**CLIC1, Chloride intracellular channel protein, Sus scrofa [A0A287B2P1]**

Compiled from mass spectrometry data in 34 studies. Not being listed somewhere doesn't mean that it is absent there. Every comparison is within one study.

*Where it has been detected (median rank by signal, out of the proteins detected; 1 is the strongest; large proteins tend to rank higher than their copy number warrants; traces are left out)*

• IPEC-J2 cells (Sus scrofa with Salmonella enterica)  no. 17 of 2100 (1 study)
• IPEC-J2 cells  no. 20 of 2000 (1 study)
• stomach fundus  no. 44 of 2400 (1 study)
• stomach pylorus  no. 74 of 3000 (1 study)
• distal colon  no. 78 of 3200 (1 study)
• duodenum  no. 98 of 3500 (1 study)
• airway leukocytes  no. 120 of 2400 (1 study)
• lung  no. 140 of 2800 (2 studies, 82 to 200)
• pancreatic ductal organoids  no. 260 of 8300 (1 study)
• ileum  no. 180 of 3300 (1 study)
• breast  no. 140 of 2200 (1 study)
• artery  no. 140 of 2100 (1 study)
• proximal colon  no. 190 of 3500 (1 study)
• cecum  no. 200 of 3500 (1 study)
• lung  no. 230 of 4200 (2 studies, 210 to 250)
• jejunum  no. 210 of 3500 (1 study)
• lung upper lobe  no. 220 of 2900 (1 study)
• lung lower lobe  no. 240 of 3200 (1 study)
• endometrium  no. 340 of 5100 (1 study)
• anterior pituitary cells  no. 610 of 6400 (1 study)
• pituitary gland  no. 680 of 6400 (1 study)
• pancreas  no. 720 of 6500 (2 studies, 170 to 1300)
• granulosa cells  no. 600 of 3100 (1 study)
• blood plasma  no. 350 of 1000 (1 study)
• heart left ventricle  no. 550 of 2400 (2 studies, 530 to 580)
• articular cartilage  no. 300 of 520 (1 study)
• liver  no. 980 of 5600 (1 study)
• heart  no. 760 of 2400 (1 study)
• glomerulus  no. 600 of 1400 (1 study)
• small intestine submucosa  no. 590 of 1300 (1 study)
• skeletal muscle  no. 920 of 3000 (1 study)
• sperm  no. 780 of 1800 (1 study)
• kidney  no. 1200 of 3300 (1 study)
• vocal fold  no. 860 of 1600 (1 study)
• fermented sausage (Sus scrofa with Lactococcus lactis)  no. 1000 of 1900 (1 study)
• cerebral cortex  no. 2000 of 4600 (1 study)
• caudate nucleus  no. 3000 of 5100 (1 study)

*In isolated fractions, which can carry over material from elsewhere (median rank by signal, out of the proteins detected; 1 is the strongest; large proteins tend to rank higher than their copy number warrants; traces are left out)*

• seminal plasma, extracellular vesicles  no. 70 of 1500 (4 studies, 48 to 130)
• artery, decellularized extracellular matrix  no. 120 of 2400 (1 study)
• breast, decellularized extracellular matrix  no. 230 of 1300 (1 study)
• kidney, cytosol  no. 390 of 1600 (1 study)
• gastric parietal cells, tubulovesicles  no. 560 of 2400 (1 study)
• gastric parietal cells, stimulation-associated vesicles  no. 570 of 2400 (1 study)

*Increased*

• Duchenne muscular dystrophy model (DMD exon 52 deletion) vs wild type — skeletal muscle (tibialis cranialis) of 3.5-month-old pigs — 2.6x (n=3)